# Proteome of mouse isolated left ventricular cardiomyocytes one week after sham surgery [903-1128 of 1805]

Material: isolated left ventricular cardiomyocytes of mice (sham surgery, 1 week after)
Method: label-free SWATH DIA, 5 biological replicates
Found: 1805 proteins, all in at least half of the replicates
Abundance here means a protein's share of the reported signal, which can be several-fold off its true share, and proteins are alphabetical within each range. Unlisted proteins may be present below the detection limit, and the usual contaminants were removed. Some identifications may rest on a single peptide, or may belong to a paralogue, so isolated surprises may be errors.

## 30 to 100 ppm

| symbol | description |
| --- | --- |
| Abcd3 | ATP-binding cassette sub-family D member 3 |
| Abhd14b | Protein ABHD14B |
| Ace | Angiotensin-converting enzyme (EC 3.4.-.-) |
| Acp1 | Acp1 protein (Low molecular weight phosphotyrosine protein phosphatase) (MCG7808, isoform CRA_c) |
| Actr1a | Alpha-centractin |
| Actr3 | Actin-related protein 3 |
| Ahsa1 | Activator of 90 kDa heat shock protein ATPase homolog 1 |
| Akr1a1 | Aldo-keto reductase family 1 member A1 |
| Aldh9a1 | 4-trimethylaminobutyraldehyde dehydrogenase |
| Aoc3 | Amine oxidase [copper-containing] 3 |
| Ap1b1 | AP complex subunit beta |
| Ap2b1 | AP-2 complex subunit beta |
| Api5 | Apoptosis inhibitor 5 |
| Arl1 | ADP-ribosylation factor-like protein 1 |
| Atp1b3 | Sodium/potassium-transporting ATPase subunit beta-3 |
| Atp6v1a | V-type proton ATPase catalytic subunit A |
| Atpaf1 | ATP synthase mitochondrial F1 complex assembly factor 1 |
| Blmh | Bleomycin hydrolase |
| Blvrb | Flavin reductase (NADPH) |
| Bpnt1 | 3'(2'),5'-bisphosphate nucleotidase 1 |
| Bzw1 | Basic leucine zipper and W2 domain-containing protein 1 |
| Bzw2 | eIF5-mimic protein 1 |
| Camk2a | Calcium/calmodulin-dependent protein kinase type II subunit alpha |
| Camk2d | Calcium/calmodulin-dependent protein kinase type II subunit delta |
| Capn1 | Calpain-1 catalytic subunit |
| Capza2 | F-actin-capping protein subunit alpha-2 |
| Cav3 | Caveolin-3 |
| Cdc42 | Cell division control protein 42 homolog |
| Cenpv | Centromere protein V |
| Chpt1 | Cholinephosphotransferase 1 |
| Cisd3 | CDGSH iron-sulfur domain-containing protein 3, mitochondrial |
| Ckap4 | Cytoskeleton-associated protein 4 |
| Clpx | ATP-dependent Clp protease ATP-binding subunit clpX-like, mitochondrial (Caseinolytic peptidase X (E.coli)) |
| Cmpk2 | UMP-CMP kinase 2, mitochondrial |
| Cops4 | COP9 signalosome complex subunit 4 |
| Cops6 | COP9 signalosome complex subunit 6 |
| Cox15 | Heme A synthase COX15 |
| Crk | Adapter molecule crk |
| Cst3 | Cystatin-C |
| Ctnna3 | Catenin alpha-3 |
| Ctnnd1 | Catenin (Cadherin associated protein), delta 1, isoform CRA_a (Catenin delta-1) |
| Cul5 | Cullin-5 |
| Cyb5a | Cytochrome b-5, isoform CRA_a (Cytochrome b5) |
| Dctn1 | Dynactin subunit 1 |
| Dhrs11 | Dehydrogenase/reductase SDR family member 11 |
| Dhx9 | ATP-dependent RNA helicase A |
| Dnaja4 | DnaJ homolog subfamily A member 4 |
| Dnajb4 | DnaJ homolog subfamily B member 4 |
| Dnm2 | Dynamin-2 |
| Dpp3 | Dipeptidyl peptidase 3 |
| Echdc3 | Enoyl-CoA hydratase domain-containing protein 3, mitochondrial |
| Ecpas | Proteasome adapter and scaffold protein ECM29 |
| Eif2s1 | Eukaryotic translation initiation factor 2 subunit 1 |
| Eif2s2 | Eukaryotic translation initiation factor 2 subunit 2 |
| Eif2s3x | Eukaryotic translation initiation factor 2 subunit 3, X-linked |
| Eif3d | Eukaryotic translation initiation factor 3 subunit D |
| Eif3j2 | Eukaryotic translation initiation factor 3 subunit J-B |
| Eif4a1 | Eukaryotic initiation factor 4A-I |
| Eif4e | Eukaryotic translation initiation factor 4E |
| Elob | Elongin-B |
| Entpd1 | Ectonucleoside triphosphate diphosphohydrolase 1 |
| Esyt1 | Extended synaptotagmin-1 |
| FAM120A | Constitutive coactivator of PPAR-gamma-like protein 1 |
| Farsb | Phenylalanine--tRNA ligase beta subunit |
| Fdxr | NADPH:adrenodoxin oxidoreductase, mitochondrial |
| Fis1 | Mitochondrial fission 1 protein |
| Fitm1 | Fat storage-inducing transmembrane protein 1 |
| Fkbp4 | Peptidyl-prolyl cis-trans isomerase FKBP4 |
| Flnb | Filamin-B |
| Fth1 | Ferritin heavy chain |
| Fxr1 | Fragile X mental retardation syndrome-related protein 1 |
| Fyco1 | FYVE and coiled-coil domain-containing protein 1 |
| Gart | Trifunctional purine biosynthetic protein adenosine-3 |
| Get3 | ATPase GET3 |
| Gimap4 | GTPase IMAP family member 4 |
| Glg1 | Golgi apparatus protein 1 |
| Glrx3 | Glutaredoxin-3 |
| Gm20708 | Predicted gene 20708 |
| Gnb1 | Guanine nucleotide-binding protein G(I)/G(S)/G(T) subunit beta-1 |
| Gps1 | COP9 signalosome complex subunit 1 (G protein pathway suppressor 1) |
| Gpt | Alanine aminotransferase 1 |
| Grsf1 | G-rich sequence factor 1 |
| Gsr | Glutathione reductase, mitochondrial |
| Hccs | Holocytochrome c-type synthase |
| Hdlbp | Vigilin |
| Hnrnpm | Heterogeneous nuclear ribonucleoprotein M |
| Hprt1 | Hypoxanthine-guanine phosphoribosyltransferase |
| Hspa4l | Heat shock 70 kDa protein 4L |
| Hspb7 | Heat shock protein beta-7 |
| Htatip2 | Oxidoreductase HTATIP2 |
| Ide | Insulin-degrading enzyme |
| Ivns1abp | Influenza virus NS1A-binding protein homolog |
| Kank2 | KN motif and ankyrin repeat domain-containing protein 2 |
| Kcnj11 | ATP-sensitive inward rectifier potassium channel 11 |
| Ktn1 | Kinectin |
| Lactb | Serine beta-lactamase-like protein LACTB, mitochondrial |
| Lama5 | Laminin subunit alpha-5 |
| Lars1 | Leucine--tRNA ligase, cytoplasmic |
| Lclat1 | Lysocardiolipin acyltransferase 1 |
| Lcp1 | Plastin-2 |
| Limch1 | LIM and calponin homology domains-containing protein 1 |
| Lims1 | LIM and senescent cell antigen-like-containing domain protein |
| Lmod2 | Leiomodin-2 |
| Lypla1 | Acyl-protein thioesterase 1 (Lysophospholipase 1, isoform CRA_b) |
| Mapre1 | Microtubule-associated protein RP/EB family member 1 |
| Mars2 | Methionine--tRNA ligase, mitochondrial |
| Mat2b | Methionine adenosyltransferase 2 subunit beta |
| Mcam | Cell surface glycoprotein MUC18 |
| Mdp1 | Magnesium-dependent phosphatase 1 |
| Mipep | Mitochondrial intermediate peptidase |
| Mrpl1 | 39S ribosomal protein L1, mitochondrial |
| Mrpl10 | Large ribosomal subunit protein uL10m |
| Mrpl14 | Large ribosomal subunit protein uL14m |
| Mrpl18 | Large ribosomal subunit protein uL18m |
| Mrpl4 | Large ribosomal subunit protein uL4m |
| Mrpl45 | Large ribosomal subunit protein mL45 |
| Mrpl46 | Large ribosomal subunit protein mL46 |
| Mrpl9 | 39S ribosomal protein L9, mitochondrial |
| Mrps22 | Small ribosomal subunit protein mS22 |
| Mrps27 | Small ribosomal subunit protein mS27 |
| Mrps33 | Small ribosomal subunit protein mS33 |
| Mrps9 | Small ribosomal subunit protein uS9m |
| Mtap | S-methyl-5'-thioadenosine phosphorylase |
| Mterf2 | Transcription termination factor 2, mitochondrial |
| Mylk | Myosin light chain kinase, smooth muscle (Myosin, light polypeptide kinase) |
| Mypn | Myopalladin |
| Nap1l4 | Nap1l4 protein (Nucleosome assembly protein 1-like 4) (Nucleosome assembly protein 1-like 4, isoform CRA_b) |
| Nars1 | Asparagine--tRNA ligase, cytoplasmic |
| Ndufa2 | NADH dehydrogenase [ubiquinone] 1 alpha subcomplex subunit 2 |
| Ndufaf1 | Complex I intermediate-associated protein 30, mitochondrial |
| Ndufaf5 | Arginine-hydroxylase NDUFAF5, mitochondrial |
| Ndufaf7 | Protein arginine methyltransferase NDUFAF7, mitochondrial |
| Ndufv3 | NADH dehydrogenase [ubiquinone] flavoprotein 3, mitochondrial |
| Nexn | Nexilin |
| Nfs1 | Cysteine desulfurase |
| Nmt1 | Glycylpeptide N-tetradecanoyltransferase 1 |
| Npepl1 | Probable aminopeptidase NPEPL1 |
| Nptn | Neuroplastin |
| Nqo2 | Ribosyldihydronicotinamide dehydrogenase [quinone] |
| Nt5c2 | 5'-nucleotidase, cytosolic II, isoform CRA_b (Cytosolic purine 5'-nucleotidase) |
| Obsl1 | Obscurin-like protein 1 |
| P4ha1 | Prolyl 4-hydroxylase subunit alpha-1 |
| Pabpc1 | Polyadenylate-binding protein 1 |
| Pafah1b1 | Platelet-activating factor acetylhydrolase IB subunit beta |
| Pcyox1 | Prenylcysteine oxidase 1 |
| Pdlim5 | ENH isoform 1e (PDZ and LIM domain protein 5) |
| Picalm | Phosphatidylinositol-binding clathrin assembly protein |
| Pitpnb | Phosphatidylinositol transfer protein beta isoform (Pitpnb protein) |
| Plaa | Phospholipase A-2-activating protein |
| Plin4 | Perilipin-4 |
| Plxnb2 | Plexin-B2 |
| Pm20d2 | Xaa-Arg dipeptidase |
| Pmm2 | Phosphomannomutase 2 |
| Pnpla8 | Calcium-independent phospholipase A2-gamma |
| Pnpt1 | Polyribonucleotide nucleotidyltransferase 1, mitochondrial |
| Popdc1 | Popeye domain-containing protein 1 |
| Por | NADPH--cytochrome P450 reductase (Por protein) |
| Ppm1a | Protein phosphatase 1A |
| Ppm1b | Ppm1b protein (Protein phosphatase 1B) (Protein phosphatase 1B2 53 kDa isoform) |
| Ppme1 | Protein phosphatase methylesterase 1 |
| Ppp5c | Serine/threonine-protein phosphatase 5 |
| Pptc7 | Protein phosphatase PTC7 homolog |
| Prxl2a | Peroxiredoxin-like 2A |
| Psma3 | Proteasome subunit alpha type-3 |
| Psma4 | Proteasome subunit alpha type-4 |
| Psmb3 | Proteasome subunit beta type-3 |
| Psmc2 | 26S proteasome regulatory subunit 7 |
| Psmc4 | 26S proteasome regulatory subunit 6B |
| Psmc5 | 26S proteasome regulatory subunit 8 |
| Psmd4 | 26S proteasome non-ATPase regulatory subunit 4 |
| Psmd7 | 26S proteasome non-ATPase regulatory subunit 7 |
| Psmd8 | 26S proteasome non-ATPase regulatory subunit 8 |
| Ptcd2 | Pentatricopeptide repeat-containing protein 2, mitochondrial |
| Ptges3 | Prostaglandin E synthase 3 |
| Ptgr2 | Prostaglandin reductase 2 |
| QNG1 | Queuosine 5'-phosphate N-glycosylase/hydrolase |
| Rab14 | Ras-related protein Rab-14 |
| Rabggta | Geranylgeranyl transferase type-2 subunit alpha |
| Rala | Ras-related protein Ral-A |
| Rars2 | Probable arginine--tRNA ligase, mitochondrial |
| Rbbp7 | Histone-binding protein RBBP7 |
| Rdh13 | Retinol dehydrogenase 13 |
| Rpl23a | Large ribosomal subunit protein uL23 |
| Rpl3l | Large ribosomal subunit protein uL3-like |
| Rps13 | Small ribosomal subunit protein uS15 |
| Rps25 | 40S ribosomal protein S25 |
| Rps28 | 40S ribosomal protein S28 |
| Rps3a | Small ribosomal subunit protein eS1 |
| Rrbp1 | Ribosome-binding protein 1 |
| Scarb2 | Lysosome membrane protein 2 |
| Sco1 | Protein SCO1 homolog, mitochondrial |
| Sec11a | Signal peptidase complex catalytic subunit SEC11 (EC 3.4.21.89) |
| Sec31a | Protein transport protein Sec31A |
| Sept9 | Septin-9 |
| Serpinb6b | NK13 (Serine (Or cysteine) peptidase inhibitor, clade B, member 6B) (Serine (Or cysteine) peptidase inhibitor, clade B, member 6b, isoform CRA_a) |
| Sfpq | Splicing factor, proline- and glutamine-rich |
| Slc30a9 | Proton-coupled zinc antiporter SLC30A9, mitochondrial |
| Slc9a3r2 | Na(+)/H(+) exchange regulatory cofactor NHE-RF |
| Sms | Spermine synthase |
| Snrpn | Small nuclear ribonucleoprotein-associated protein N |
| Snx2 | Sorting nexin-2 |
| Spg7 | Paraplegin |
| Srsf3 | Serine/arginine-rich splicing factor 3 |
| Srsf6 | Serine/arginine-rich splicing factor 6 |
| Steap4 | Metalloreductase STEAP4 |
| Stom | Stomatin |
| Stoml2 | Stomatin-like protein 2, mitochondrial |
| Svil | Supervillin |
| Tardbp | MCG16669, isoform CRA_a (TAR DNA binding protein) (TAR DNA-binding protein 43) (TARDBP S6) |
| Tbcb | Tubulin-folding cofactor B |
| Tkt | Transketolase |
| Tmed7 | Transmembrane p24-trafficking protein 7 |
| Tmem70 | Transmembrane protein 70, mitochondrial |
| Tnnc1 | Troponin C, slow skeletal and cardiac muscles |
| Tomm40l | Mitochondrial import receptor subunit TOM40B |
| Txnl1 | Thioredoxin-like protein 1 |
| Uchl3 | Ubiquitin carboxyl-terminal hydrolase (EC 3.4.19.12) |
| Ucp3 | Putative mitochondrial transporter UCP3 |
| Usp9x | Probable ubiquitin carboxyl-terminal hydrolase FAF-X (Ubiquitin specific protease 9 SSSRF-isoform) |
| Vars | Valine--tRNA ligase |
| Vat1 | Synaptic vesicle membrane protein VAT-1 homolog |
| Vps26a | Vacuolar protein sorting-associated protein 26A |
| Wfs1 | Wolframin |
| Xpo1 | Exportin-1 |
| Ywhab | 14-3-3 protein beta/alpha |
| Ywhah | 14-3-3 protein eta |